ACOT12 (Acetyl-coenzyme A thioesterase) in Homo sapiens

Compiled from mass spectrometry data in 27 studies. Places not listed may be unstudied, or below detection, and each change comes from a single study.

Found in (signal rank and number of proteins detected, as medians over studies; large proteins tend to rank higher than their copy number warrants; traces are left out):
• bone marrow stromal stem cells | rank 1300 of 3700 (1 study)
• primary hepatocytes | rank 2100 of 5400 (2 studies)
• liver | rank 2000 of 4900 (15 studies, middle half 1700 to 2600)
• hepatocytes | rank 2100 of 4300 (6 studies, 1600 to 2400)
• liver spheroids | rank 2500 of 5900 (1 study)
• hepatocyte spheroids | rank 2000 of 3200 (3 studies, 1600 to 2300)
• metastatic pancreatic ductal adenocarcinoma tumor | rank 4200 of 7000 (1 study)

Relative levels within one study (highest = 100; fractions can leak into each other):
• hepatocytes 100

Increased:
• temozolomide for 6 days vs untreated, in human U251 glioblastoma cells under continuous temozolomide treatment: 3.8× (n=5)

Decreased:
• serum-free substitute vs fetal bovine serum at seeding, 1 week culture, in 3D spheroids of primary human hepatocytes: 2× (n=4)
• hepatocellular carcinoma tumor vs adjacent non-tumor tissue, in liver tissue from patients with hepatocellular carcinoma: 5.7× (n=124)
• hepatocellular carcinoma tumor vs adjacent non-tumorous liver, in immune cell-depleted cell pellets (tumor, hepatocyte and stromal cells) from liver tissue of patients with hepatocellular carcinoma: 4.7× (n=29)

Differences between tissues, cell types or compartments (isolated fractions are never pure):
• hepatic stellate cells vs hepatocytes, in Homo sapiens: quantified only in Hepatocytes (n=3)
• liver sinusoidal endothelial cells vs hepatocytes, in Homo sapiens: quantified only in Hepatocytes (n=3)